Title: Calcineurin subunit B (cnb-1) in Neurospora crassa [P87072]

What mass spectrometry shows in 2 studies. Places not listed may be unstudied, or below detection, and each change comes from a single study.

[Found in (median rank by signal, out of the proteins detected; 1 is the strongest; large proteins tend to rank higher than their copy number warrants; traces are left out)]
cultured cells | no. 1700 of 3600 (1 study)
mycelium | no. 1900 of 3600 (1 study)
conidia | no. 2200 of 3600 (1 study)